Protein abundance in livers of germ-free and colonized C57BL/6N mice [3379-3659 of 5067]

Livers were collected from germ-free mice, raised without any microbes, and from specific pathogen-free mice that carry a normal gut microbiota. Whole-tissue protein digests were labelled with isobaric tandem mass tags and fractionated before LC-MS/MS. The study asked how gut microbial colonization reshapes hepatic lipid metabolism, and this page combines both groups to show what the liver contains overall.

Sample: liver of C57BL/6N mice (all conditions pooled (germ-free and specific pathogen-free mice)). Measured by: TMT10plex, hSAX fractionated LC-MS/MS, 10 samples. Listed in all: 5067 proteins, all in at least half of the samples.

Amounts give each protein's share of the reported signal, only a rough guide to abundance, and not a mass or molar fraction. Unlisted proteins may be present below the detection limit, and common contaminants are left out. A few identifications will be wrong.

rank	gene	description	amount (ppm)
3379	Dnajc21	DnaJ homolog subfamily C member 21	38
3380	Stx2	Syntaxin-2	38
3381	Edc4	Enhancer of mRNA-decapping protein 4	38
3382	Ctr9	RNA polymerase-associated protein CTR9 homolog	38
3383	Stx18	Syntaxin-18	38
3384	Tgoln1/Tgoln2	Trans-Golgi network integral membrane protein 1	38
3385	Phactr4	Phosphatase and actin regulator 4	38
3386	Dhrs7b	Dehydrogenase/reductase SDR family member 7B	38
3387	Lmcd1	LIM and cysteine-rich domains protein 1	38
3388	Git2	ARF GTPase-activating protein GIT2	37
3389	Ubxn4	Putative uncharacterized protein	37
3390	Hdac2	Histone deacetylase 2	37
3391	Rabgef1	Rab5 GDP/GTP exchange factor	37
3392	Ube2d3/Ube2d2b/Ube2d2	Ubiquitin-conjugating enzyme E2 D3	37
3393	Dnajb6	DnaJ homolog subfamily B member 6	37
3394	Rab5a	Ras-related protein Rab-5A	37
3395	Gtf2b	Transcription initiation factor IIB	37
3396	Sephs1	Selenide, water dikinase 1	37
3397	Usp16	Ubiquitin carboxyl-terminal hydrolase 16	37
3398	Eml2	Echinoderm microtubule-associated protein-like 2	37
3399	Elp2	Elongator complex protein 2	37
3400	Cst3	Cystatin-C	37
3401	Nop16	Nucleolar protein 16	37
3402	Ube4a	Ubiquitin conjugation factor E4 A	37
3403	Prpf38b	Pre-mRNA-splicing factor 38B	37
3404	Mrpl47	Large ribosomal subunit protein uL29m	37
3405	Apon	Uncharacterized protein	37
3406	Tp53bp2	Apoptosis-stimulating of p53 protein 2	37
3407	Serpinf1	Pigment epithelium-derived factor	37
3408	Pip5k1c	Phosphatidylinositol 4-phosphate 5-kinase type-1 gamma	37
3409	Gatb	Glutamyl-tRNA(Gln) amidotransferase subunit B, mitochondrial	37
3410	Thyn1	Thymocyte nuclear protein 1	37
3411	Fbn2	Fibrillin-2	37
3412	Arid1a	AT-rich interactive domain-containing protein 1A	37
3413	Trappc11	Trafficking protein particle complex subunit 11	37
3414	Galns	N-acetylgalactosamine-6-sulfatase	37
3415	Cfp	Properdin	37
3416	Grb14	Growth factor receptor-bound protein 14	37
3417	Tox4	TOX high mobility group box family member 4	37
3418	2810459M11Rik	Uncharacterized protein C2orf72 homolog	37
3419	Nup107	Nuclear pore complex protein Nup107	37
3420	Cux1	Protein CASP	37
3421	Cnn1	Calponin-1	36
3422	Amfr	E3 ubiquitin-protein ligase AMFR	36
3423	Alg2	Alpha-1,3/1,6-mannosyltransferase ALG2	36
3424	Pdp2	[Pyruvate dehydrogenase [acetyl-transferring]]-phosphatase 2, mitochondrial	36
3425	Abcd1	ATP-binding cassette sub-family D member 1	36
3426	Nubpl	Iron-sulfur cluster transfer protein NUBPL	36
3427	Dtd2	D-aminoacyl-tRNA deacylase 2	36
3428	Sqstm1	Sequestosome-1	36
3429	Ndrg1	Protein NDRG1	36
3430	Selenos	Selenoprotein S	36
3431	Pstpip2	Proline-serine-threonine phosphatase-interacting protein 2	36
3432	Wipi2	WD repeat domain phosphoinositide-interacting protein 2	36
3433	Atp2b4	Plasma membrane calcium-transporting ATPase 4	36
3434	Exosc8	Exosome complex component RRP43	36
3435	Nt5dc1	5'-nucleotidase domain-containing protein 1	36
3436	Kptn	KICSTOR complex protein kaptin	36
3437	Zcchc8	Zinc finger CCHC domain-containing protein 8	36
3438	Ube2j1	Ubiquitin-conjugating enzyme E2 J1	36
3439	Mif4gd	MIF4G domain-containing protein	36
3440	Use1	Vesicle transport protein USE1	36
3441	Dpm3	Dolichol-phosphate mannosyltransferase subunit 3	36
3442	Tmem43	Transmembrane protein 43	36
3443	Cpped1	Serine/threonine-protein phosphatase CPPED1	36
3444	Fastkd2	FAST kinase domain-containing protein 2, mitochondrial	36
3445	Pak1ip1	p21-activated protein kinase-interacting protein 1	36
3446	Slc7a2	Cationic amino acid transporter 2	36
3447	Epb42	Protein 4.2	36
3448	Emc6	ER membrane protein complex subunit 6	36
3449	Ilkap	Integrin-linked kinase-associated serine/threonine phosphatase 2C	36
3450	Parn	Poly(A)-specific ribonuclease PARN	36
3451	Pdf	Peptide deformylase, mitochondrial	36
3452	Mrto4	mRNA turnover protein 4 homolog	36
3453	Arpin	Arpin	36
3454	Trim33	E3 ubiquitin-protein ligase TRIM33	36
3455	Lsm7	U6 snRNA-associated Sm-like protein LSm7	36
3456	Vamp2	Vesicle-associated membrane protein 2	35
3457	Cyp7b1	Cytochrome P450 7B1	35
3458	Ybx3	Y-box-binding protein 3	35
3459	Cdkn2c	Cyclin-dependent kinase 4 inhibitor C	35
3460	Cox7a2l	Cytochrome c oxidase subunit 7A2-like, mitochondrial	35
3461	Smarce1	SWI/SNF-related matrix-associated actin-dependent regulator of chromatin subfamily E member 1	35
3462	Mink1	Misshapen-like kinase 1	35
3463	Ptdss1	Phosphatidylserine synthase 1	35
3464	Atad2b	Protein Atad2b	35
3465	Vps11	Vacuolar protein sorting-associated protein 11 homolog	35
3466	Mtfp1	Mitochondrial fission process protein 1	35
3467	Sdr39u1	Epimerase family protein SDR39U1	35
3468	Surf4	Surfeit locus protein 4	35
3469	Upf2	Regulator of nonsense transcripts 2	35
3470	Pbrm1	Protein polybromo-1	35
3471	Pdcd11	Protein RRP5 homolog	35
3472	Ahnak2	Protein Ahnak2	35
3473	Eva1a	Protein eva-1 homolog A	35
3474	Atp7b	Copper-transporting ATPase 2	35
3475	Ngly1	Peptide-N(4)-(N-acetyl-beta-glucosaminyl)asparagine amidase	35
3476	Galnt2	Polypeptide N-acetylgalactosaminyltransferase 2	35
3477	Clec2d/Clec2g	C-type lectin domain family 2 member D	35
3478	Tap1	Antigen peptide transporter 1	35
3479	Vps33b	Vacuolar protein sorting-associated protein 33B	35
3480	Dtd1	D-aminoacyl-tRNA deacylase 1	35
3481	Triap1	TP53-regulated inhibitor of apoptosis 1	35
3482	Spast	Spastin	35
3483	Mrpl54	Large ribosomal subunit protein mL54	35
3484	Pggt1b	Geranylgeranyl transferase type-1 subunit beta	35
3485	Mrpl57	Large ribosomal subunit protein mL63	35
3486	Naalad2	N-acetylated-alpha-linked acidic dipeptidase 2	35
3487	Slc6a12	Sodium- and chloride-dependent betaine transporter	35
3488	Ppwd1	Peptidylprolyl isomerase domain and WD repeat-containing protein 1	35
3489	Mrpl38	Large ribosomal subunit protein mL38	35
3490	Ppp1r12c	Protein phosphatase 1 regulatory subunit 12C	35
3491	Ttll12	Tubulin--tyrosine ligase-like protein 12	35
3492	Commd10	COMM domain-containing protein 10	35
3493	Rusf1	RUS family member 1	35
3494	Cope	Coatomer subunit epsilon	35
3495	Pgam5	Serine/threonine-protein phosphatase PGAM5, mitochondrial	35
3496	Nek7	Serine/threonine-protein kinase Nek7	35
3497	Mrpl27	Large ribosomal subunit protein bL27m	35
3498	Cdc42ep4	Cdc42 effector protein 4	34
3499	Pik3c3	Phosphatidylinositol 3-kinase catalytic subunit type 3	34
3500	Rab43	Ras-related protein Rab-43	34
3501	Bst2	Bone marrow stromal antigen 2	34
3502	Mrps2	Small ribosomal subunit protein uS2m	34
3503	Ptk2	Focal adhesion kinase 1	34
3504	Wdr45b	WD repeat domain phosphoinositide-interacting protein 3	34
3505	C1s1/C1s2	Complement C1s-1 subcomponent	34
3506	Tsr2	Pre-rRNA-processing protein TSR2 homolog	34
3507	Magi1	Membrane-associated guanylate kinase, WW and PDZ domain-containing protein 1	34
3508	Gsk3b	Glycogen synthase kinase-3 beta	34
3509	Nipbl	Nipped-B-like protein	34
3510	Cryzl1	Quinone oxidoreductase-like protein 1	34
3511	Carm1	Histone-arginine methyltransferase CARM1	34
3512	Zfand6	AN1-type zinc finger protein 6	34
3513	Ptprc	Receptor-type tyrosine-protein phosphatase C	34
3514	Actl6a	Actin-like protein 6A	34
3515	Abca1	Phospholipid-transporting ATPase ABCA1	34
3516	Slc25a51	Mitochondrial nicotinamide adenine dinucleotide transporter SLC25A51	34
3517	Ears2	Nondiscriminating glutamyl-tRNA synthetase EARS2, mitochondrial	34
3518	Maco1	Macoilin	34
3519	H2-Q7/H2-Q9	H-2 class I histocompatibility antigen, Q7 alpha chain	34
3520	Rab5if	GEL complex subunit OPTI	34
3521	Ubr3	E3 ubiquitin-protein ligase UBR3	34
3522	Chmp1b2	Charged multivesicular body protein 1B2	34
3523	Mrpl50	Large ribosomal subunit protein mL50	34
3524	Adgrl2	Adhesion G protein-coupled receptor L2	34
3525	Arfgap1	ADP-ribosylation factor GTPase-activating protein 1	34
3526	3110040N11Rik	UPF0235 protein C15orf40 homolog	34
3527	Cryzl2	Quinone oxidoreductase-like protein 2	34
3528	Pex3	Peroxisomal biogenesis factor 3	33
3529	Exosc7	Exosome complex exonuclease RRP42	33
3530	Emc4	ER membrane protein complex subunit 4	33
3531	Slc39a4	Zinc transporter ZIP4	33
3532	Mcfd2	Multiple coagulation factor deficiency protein 2 homolog	33
3533	Poglut1	Protein O-glucosyltransferase 1	33
3534	Dock7	Dedicator of cytokinesis protein 7	33
3535	Lgalsl	Galectin-related protein	33
3536	Col4a1	Collagen alpha-1(IV) chain	33
3537	Lamtor2	Ragulator complex protein LAMTOR2	33
3538	Tbc1d13	TBC1 domain family member 13	33
3539	Wdr82	WD repeat-containing protein 82	33
3540	R3hcc1/Cyp2w1	R3H and coiled-coil domain-containing protein 1	33
3541	Leo1	RNA polymerase-associated protein LEO1	33
3542	Cstf3	Cleavage stimulation factor subunit 3	33
3543	Mpv17	Mitochondrial inner membrane protein Mpv17	33
3544	Actn2	Alpha-actinin-2	33
3545	Basp1	Brain acid soluble protein 1	33
3546	Nectin1	Nectin-1	33
3547	Ndufa3	NADH dehydrogenase [ubiquinone] 1 alpha subcomplex subunit 3	33
3548	Calcrl	Calcitonin gene-related peptide type 1 receptor	33
3549	Col5a2	Collagen alpha-2(V) chain	33
3550	Rad50	DNA repair protein RAD50	33
3551	Fam98c	Protein Fam98c	33
3552	Scfd2	Sec1 family domain-containing protein 2	33
3553	Timm17b	Mitochondrial import inner membrane translocase subunit Tim17-B	33
3554	Lipe	Hormone-sensitive lipase	33
3555	Myef2	Myelin expression factor 2	33
3556	Trir	Telomerase RNA component interacting RNase	33
3557	Isca2	Iron-sulfur cluster assembly 2 homolog, mitochondrial	33
3558	Trmt112	Multifunctional methyltransferase subunit TRM112-like protein	33
3559	Hexa	Beta-hexosaminidase subunit alpha	33
3560	Sra1	Steroid receptor RNA activator 1	33
3561	C4bpa	C4b-binding protein	33
3562	Otud6b	Deubiquitinase OTUD6B	33
3563	Zfand2b	AN1-type zinc finger protein 2B	33
3564	Limd1	LIM domain-containing protein 1	33
3565	Ndufaf7	Protein arginine methyltransferase NDUFAF7, mitochondrial	33
3566	Gid8	Glucose-induced degradation protein 8 homolog	33
3567	Kctd12	BTB/POZ domain-containing protein KCTD12	33
3568	St3gal5	Lactosylceramide alpha-2,3-sialyltransferase	32
3569	Ppm1k	Protein phosphatase Mn(2+)-dependent 1K	32
3570	Eny2	Transcription and mRNA export factor ENY2	32
3571	Psmb9	Proteasome subunit beta type-9	32
3572	Slc25a46	Mitochondrial outer membrane protein SLC25A46	32
3573	Bltp3b	Bridge-like lipid transfer protein family member 3B	32
3574	Nudt2	Bis(5'-nucleosyl)-tetraphosphatase [asymmetrical]	32
3575	Kpna6	Importin subunit alpha-7	32
3576	Agrn	Agrin	32
3577	Xab2	Pre-mRNA-splicing factor SYF1	32
3578	Ppp6r1	Serine/threonine-protein phosphatase 6 regulatory subunit 1	32
3579	Reep5	Receptor expression-enhancing protein 5	32
3580	Pdcd2	Programmed cell death protein 2	32
3581	Twf2	Twinfilin-2	32
3582	Itm2b	Integral membrane protein 2B	32
3583	Tstd1	Protein Tstd1	32
3584	Nadk	NAD kinase	32
3585	Gnl3	Guanine nucleotide-binding protein-like 3	32
3586	Pigu	GPI-anchor transamidase component PIGU	32
3587	Yipf5	Protein YIPF5	32
3588	Zng1	Zinc-regulated GTPase metalloprotein activator 1	32
3589	Siae	Sialate O-acetylesterase	32
3590	Bcs1l	Mitochondrial chaperone BCS1	32
3591	Mrpl10	Large ribosomal subunit protein uL10m	32
3592	Tars3	Threonine--tRNA ligase 2, cytoplasmic	32
3593	Nav2	Protein Nav2	32
3594	Rab5b	Ras-related protein Rab-5B	32
3595	B4galnt1	Beta-1,4 N-acetylgalactosaminyltransferase 1	32
3596	Cog7	Conserved oligomeric Golgi complex subunit 7	32
3597	Ggact	Gamma-glutamylaminecyclotransferase	32
3598	Vps26c	Vacuolar protein sorting-associated protein 26C	32
3599	Smad5/Smad1	Mothers against decapentaplegic homolog 5	32
3600	Pdpk1	3-phosphoinositide-dependent protein kinase 1	32
3601	Herpud1	Homocysteine-responsive endoplasmic reticulum-resident ubiquitin-like domain member 1 protein	32
3602	Vps37b	Vacuolar protein sorting-associated protein 37B	32
3603	Qrsl1	Glutamyl-tRNA(Gln) amidotransferase subunit A, mitochondrial	32
3604	Copz2	Coatomer subunit zeta-2	32
3605	Vamp4	Vesicle-associated membrane protein 4	32
3606	Rimoc1	RAB7A-interacting MON1-CCZ1 complex subunit 1	32
3607	Snrpe	Small nuclear ribonucleoprotein E	32
3608	Letmd1	LETM1 domain-containing protein 1	32
3609	Papss1	Bifunctional 3'-phosphoadenosine 5'-phosphosulfate synthase 1	32
3610	Ppih	Peptidyl-prolyl cis-trans isomerase H	32
3611	Esrp2	Epithelial splicing regulatory protein 2	32
3612	Slc25a24	Mitochondrial adenyl nucleotide antiporter SLC25A24	32
3613	Arpc3	Actin-related protein 2/3 complex subunit 3	32
3614	Eepd1	Endonuclease/exonuclease/phosphatase family domain-containing protein 1	32
3615	Clec3b	Tetranectin	32
3616	Rab17	Ras-related protein Rab-17	32
3617	Nfyc	Nuclear transcription factor Y subunit gamma	31
3618	Ensa	Alpha-endosulfine	31
3619	Tdrd7	Tudor domain-containing protein 7	31
3620	Cr1l	Complement component receptor 1-like protein	31
3621	Ankhd1	Protein Ankhd1	31
3622	Cyp3a16	Cytochrome P450 3A16	31
3623	Usp8	Ubiquitin carboxyl-terminal hydrolase 8	31
3624	Wapl	Wings apart-like protein homolog	31
3625	Hdac6	Protein deacetylase HDAC6	31
3626	Relch	RAB11-binding protein RELCH	31
3627	Riox2	Ribosomal oxygenase 2	31
3628	Eif4ebp2	Eukaryotic translation initiation factor 4E-binding protein 2	31
3629	Ccdc167	Coiled-coil domain-containing protein 167	31
3630	Srgap2	SLIT-ROBO Rho GTPase-activating protein 2	31
3631	Gucy1a1	Guanylate cyclase soluble subunit alpha-1	31
3632	Rnps1	RNA-binding protein with serine-rich domain 1	31
3633	1810009N02Rik	Uncharacterized protein	31
3634	Bin2	Bridging integrator 2	31
3635	Cmc4	Cx9C motif-containing protein 4	31
3636	Pde12	2',5'-phosphodiesterase 12	31
3637	IntS13	Integrator complex subunit 13	31
3638	Wdtc1	WD and tetratricopeptide repeats protein 1	31
3639	Alg11	GDP-Man:Man(3)GlcNAc(2)-PP-Dol alpha-1,2-mannosyltransferase	31
3640	Cnot9	CCR4-NOT transcription complex subunit 9	31
3641	Stk38l	Serine/threonine-protein kinase 38-like	31
3642	Vwf	von Willebrand factor	31
3643	Psd3	PH and SEC7 domain-containing protein 3	31
3644	Myh8	Myosin-8	31
3645	Entpd1	Ectonucleoside triphosphate diphosphohydrolase 1	31
3646	Mapre2	Microtubule-associated protein RP/EB family member 2	31
3647	Dohh	Deoxyhypusine hydroxylase	31
3648	Mcmbp	Mini-chromosome maintenance complex-binding protein	31
3649	Strn3	Striatin-3	31
3650	Elmod2	ELMO domain-containing protein 2	31
3651	Nectin2	Nectin-2	31
3652	Rasip1	Ras-interacting protein 1	31
3653	Eif4g3	Eukaryotic translation initiation factor 4 gamma 3	31
3654	Trmt1l	tRNA (guanine(27)-N(2))-dimethyltransferase	31
3655	Dnttip2	Deoxynucleotidyltransferase terminal-interacting protein 2	31
3656	Man1a2	Mannosyl-oligosaccharide 1,2-alpha-mannosidase IB	31
3657	Cd302	CD302 antigen	31
3658	Tubg1/Tubg2	Tubulin gamma-1 chain	31
3659	Dffa	DNA fragmentation factor subunit alpha	31